Lipidome of human HepG2 cells treated with a desaturase inhibitor for 24 h versus untreated cells

HepG2 is a human hepatocellular carcinoma cell line widely used as a model of liver lipid metabolism. The cells were exposed to a fatty acid desaturase inhibitor for 24 hours, and their lipids were extracted in a single-phase solvent and profiled by reversed-phase LC-MS in positive ion mode. Desaturases insert double bonds into fatty acyl chains, for example turning palmitate (16:0) and stearate (18:0) into their monounsaturated forms, so blocking them affects the saturation of membrane and storage lipids.

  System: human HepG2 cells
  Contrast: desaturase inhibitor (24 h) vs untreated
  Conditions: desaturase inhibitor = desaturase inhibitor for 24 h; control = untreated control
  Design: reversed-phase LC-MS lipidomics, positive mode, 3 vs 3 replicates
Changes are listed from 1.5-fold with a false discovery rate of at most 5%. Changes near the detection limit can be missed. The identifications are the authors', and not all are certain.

Of 439 compounds compared, 3 were higher and 1 lower in “desaturase inhibitor” than in “control”.

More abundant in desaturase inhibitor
  PG 18:0_18:0 | 3.1-fold
  PG 16:0_18:0 | 2.9-fold
  PG 32:0 | 1.9-fold

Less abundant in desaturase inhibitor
  PS 16:0_16:0 | 2-fold

Most of the species that rise are fully saturated, chiefly phosphatidylglycerols carrying palmitate and stearate, which fits reduced conversion of saturated fatty acids to unsaturated ones. A fully saturated phosphatidylserine, PS 16:0_16:0, moves the opposite way.